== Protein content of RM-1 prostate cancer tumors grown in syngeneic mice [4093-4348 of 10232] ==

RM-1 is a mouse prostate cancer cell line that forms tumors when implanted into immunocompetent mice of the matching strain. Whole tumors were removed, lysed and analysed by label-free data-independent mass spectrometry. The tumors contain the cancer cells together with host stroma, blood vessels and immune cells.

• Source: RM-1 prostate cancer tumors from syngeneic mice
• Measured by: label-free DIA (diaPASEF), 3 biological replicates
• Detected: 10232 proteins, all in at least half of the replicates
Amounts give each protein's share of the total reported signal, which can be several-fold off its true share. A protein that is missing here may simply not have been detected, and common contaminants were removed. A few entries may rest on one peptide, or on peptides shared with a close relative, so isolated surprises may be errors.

4093. Rfc5 [23 ppm]
4094. Rwdd1 [23 ppm]
4095. Ubac1 [23 ppm]
4096. Myo1g [23 ppm]
4097. Dph7 [23 ppm]
4098. Myo6 [23 ppm]
4099. Trmt6 [23 ppm]
4100. Pet117 [23 ppm]
4101. Rhbdd1 [23 ppm]
4102. Snx7 [23 ppm]
4103. Wdr70 [23 ppm]
4104. Dctn4 [23 ppm]
4105. Slc39a10 [23 ppm]
4106. Nbn [23 ppm]
4107. Dock11 [23 ppm]
4108. Klhl9 [23 ppm]
4109. Maff [23 ppm]
4110. Pisd [23 ppm]
4111. Ovca2 [23 ppm]
4112. Specc1l [23 ppm]
4113. Stn1 [23 ppm]
4114. Ggct [23 ppm]
4115. Uprt [23 ppm]
4116. Tmem115 [23 ppm]
4117. Uhrf2 [23 ppm]
4118. Osbpl11 [23 ppm]
4119. Dctn6 [23 ppm]
4120. Riok3 [23 ppm]
4121. Cenpc [23 ppm]
4122. Deptor [23 ppm]
4123. Entpd7 [23 ppm]
4124. Bag5 [23 ppm]
4125. Rab4a [23 ppm]
4126. Wdr55 [23 ppm]
4127. Mcm3ap [23 ppm]
4128. Rab33b [23 ppm]
4129. Cobll1 [23 ppm]
4130. Ptpre [23 ppm]
4131. Myo1d [23 ppm]
4132. Farp1 [23 ppm]
4133. Arhgef6 [23 ppm]
4134. Tmem245 [23 ppm]
4135. Arfgef3 [23 ppm, found in 2 of 3]
4136. Bicd1 [23 ppm]
4137. Nedd8 [23 ppm]
4138. Ergic2 [23 ppm]
4139. Sap130 [23 ppm]
4140. Pla2g15 [23 ppm]
4141. Exoc3 [23 ppm]
4142. Cgnl1 [23 ppm]
4143. Ncdn [23 ppm]
4144. Msra [23 ppm]
4145. Icam2 [23 ppm]
4146. Rin3 [23 ppm]
4147. Ube2h [22 ppm]
4148. Rdh14 [22 ppm]
4149. Cog7 [22 ppm]
4150. H2-T23 [22 ppm]
4151. Tfb1m [22 ppm]
4152. St3gal1 [22 ppm]
4153. Smg5 [22 ppm]
4154. Bckdk [22 ppm]
4155. Tecpr1 [22 ppm]
4156. Pex13 [22 ppm]
4157. Nudt2 [22 ppm]
4158. Ate1 [22 ppm]
4159. Sos1 [22 ppm]
4160. Mfn2 [22 ppm]
4161. Fermt1 [22 ppm]
4162. Pnpla5 [22 ppm, found in 2 of 3]
4163. Pdpr [22 ppm]
4164. Ccdc9 [22 ppm]
4165. Abraxas1 [22 ppm]
4166. Pald1 [22 ppm]
4167. Wac [22 ppm]
4168. P2rx4 [22 ppm]
4169. Atf7ip [22 ppm]
4170. Isoc2a [22 ppm]
4171. Chd1 [22 ppm]
4172. Septin6 [22 ppm]
4173. Gvin1 [22 ppm]
4174. Inppl1 [22 ppm]
4175. Commd7 [22 ppm]
4176. Etv4 [22 ppm]
4177. Prpf39 [22 ppm]
4178. Kat7 [22 ppm]
4179. Rbm19 [22 ppm]
4180. Suz12 [22 ppm]
4181. Vps52 [22 ppm]
4182. Itch [22 ppm]
4183. Ubash3b [22 ppm]
4184. Exoc1 [22 ppm]
4185. Naaa [22 ppm]
4186. Dph5 [22 ppm]
4187. Clasp1 [22 ppm]
4188. Dhx29 [22 ppm]
4189. Prkar2a [22 ppm]
4190. Pex16 [22 ppm]
4191. Paox [22 ppm]
4192. Cd40 [22 ppm]
4193. Polr3f [22 ppm]
4194. Ythdf1 [22 ppm]
4195. Med13l [22 ppm]
4196. Cdr2l [22 ppm]
4197. Plk1 [22 ppm]
4198. Col5a1 [22 ppm]
4199. Slc27a4 [22 ppm]
4200. Slc30a5 [22 ppm]
4201. Myrf [22 ppm]
4202. Nqo1 [22 ppm]
4203. Pmvk [22 ppm]
4204. Man2b2 [22 ppm]
4205. Fastkd2 [22 ppm]
4206. Znf598 [22 ppm]
4207. Ncs1 [22 ppm]
4208. Dcaf10 [22 ppm]
4209. B3galt6 [22 ppm]
4210. Cdc123 [22 ppm]
4211. Nfyc [22 ppm]
4212. Pggt1b [22 ppm]
4213. Tox4 [22 ppm]
4214. Hdac3 [22 ppm]
4215. Gmfg [22 ppm]
4216. Atl1 [22 ppm]
4217. Gfpt2 [22 ppm]
4218. B3glct [22 ppm]
4219. Trio [22 ppm]
4220. Mettl9 [22 ppm]
4221. Angptl2 [22 ppm]
4222. Phf10 [22 ppm]
4223. Ldlrap1 [22 ppm]
4224. Pfkfb4 [22 ppm]
4225. Slc38a10 [22 ppm]
4226. Manba [22 ppm]
4227. Bcl2l1 [22 ppm]
4228. Rbm12b2 [22 ppm]
4229. Cbr2 [22 ppm]
4230. Ptk2b [22 ppm]
4231. Nol12 [22 ppm]
4232. Mettl26 [22 ppm]
4233. Paxbp1 [22 ppm]
4234. Dhx58 [22 ppm]
4235. Tubgcp2 [22 ppm]
4236. Ptpmt1 [22 ppm]
4237. Tut7 [22 ppm]
4238. Cog5 [22 ppm]
4239. Arfgef1 [22 ppm]
4240. Gtf2e2 [22 ppm]
4241. Cyba [22 ppm]
4242. Gosr2 [22 ppm]
4243. Hltf [22 ppm]
4244. Polr3c [22 ppm]
4245. H2-Aa [22 ppm]
4246. Srpk2 [22 ppm]
4247. Myo5a [22 ppm]
4248. Coq6 [22 ppm]
4249. Ubap2 [21 ppm]
4250. Vps26c [21 ppm]
4251. Znf462 [21 ppm]
4252. Smc5 [21 ppm]
4253. Zcchc24 [21 ppm]
4254. Tktl1 [21 ppm]
4255. Utp14b [21 ppm]
4256. Timmdc1 [21 ppm]
4257. Atp11c [21 ppm]
4258. Hdhd2 [21 ppm]
4259. Mrps10 [21 ppm]
4260. Vps41 [21 ppm]
4261. Rragc [21 ppm]
4262. Rbm15b [21 ppm]
4263. Rabl3 [21 ppm]
4264. Dock10 [21 ppm]
4265. Rft1 [21 ppm]
4266. Morc2a [21 ppm]
4267. Top1mt [21 ppm]
4268. Plxnb3 [21 ppm]
4269. Card19 [21 ppm]
4270. Ccdc25 [21 ppm]
4271. Rps6kb1 [21 ppm]
4272. Urgcp [21 ppm]
4273. Gphn [21 ppm]
4274. Guk1 [21 ppm]
4275. B4galnt1 [21 ppm]
4276. Tle1 [21 ppm]
4277. Gcat [21 ppm]
4278. Cxxc1 [21 ppm]
4279. Uevld [21 ppm]
4280. Atxn3 [21 ppm]
4281. Mprip [21 ppm]
4282. Ube2j1 [21 ppm]
4283. Zng1 [21 ppm]
4284. Tnfrsf23 [21 ppm]
4285. Yif1b [21 ppm]
4286. Phf11 [21 ppm]
4287. Mup18/Mup6/Mup11 [21 ppm]
4288. Tmem179b [21 ppm]
4289. Epm2aip1 [21 ppm]
4290. Tbce [21 ppm]
4291. Nfkb2 [21 ppm]
4292. Ttf2 [21 ppm]
4293. Scd2 [21 ppm]
4294. Prelp [21 ppm]
4295. Cnot2 [21 ppm]
4296. Wdr45 [21 ppm]
4297. Coq4 [21 ppm]
4298. Mtmr6 [21 ppm]
4299. Acox3 [21 ppm]
4300. Ccnh [21 ppm]
4301. Iscu [21 ppm]
4302. Hells [21 ppm]
4303. P33monox [21 ppm]
4304. Rbp1 [21 ppm]
4305. Uqcc1 [21 ppm]
4306. Smg8 [21 ppm]
4307. Hsdl2 [21 ppm]
4308. Armc8 [21 ppm]
4309. Tgfbr1 [21 ppm]
4310. Lactb [21 ppm]
4311. Ddx31 [21 ppm]
4312. Scfd2 [21 ppm]
4313. Oxsm [21 ppm]
4314. Efemp1 [21 ppm]
4315. Ric1 [21 ppm]
4316. Tut4 [21 ppm]
4317. Eif4a2 [21 ppm]
4318. Cactin [21 ppm]
4319. Dctn3 [21 ppm]
4320. Rabep1 [21 ppm]
4321. Ube2q2 [21 ppm]
4322. Kctd5 [21 ppm]
4323. Pnpla8 [21 ppm]
4324. Eef1akmt1 [21 ppm]
4325. Ascc2 [21 ppm]
4326. Eri1 [21 ppm]
4327. Letmd1 [21 ppm]
4328. Ap1s2 [21 ppm]
4329. Prim1 [21 ppm]
4330. Trim24 [21 ppm]
4331. Ig gamma-3 chain C region (P03987) [21 ppm]
4332. Ig kappa chain V-V region MOPC 21 (P01634) [21 ppm]
4333. Slc38a2 [21 ppm]
4334. Arrb2 [21 ppm]
4335. Cyria [21 ppm]
4336. Med16 [21 ppm]
4337. Zzef1 [21 ppm]
4338. Extl3 [21 ppm]
4339. Gatb [20 ppm]
4340. Usp40 [20 ppm]
4341. Acad10 [20 ppm]
4342. Setdb1 [20 ppm]
4343. Rptor [20 ppm]
4344. Eif3j1 [20 ppm]
4345. Erc1 [20 ppm]
4346. Cep55 [20 ppm]
4347. Znhit2 [20 ppm]
4348. Gripap1 [20 ppm]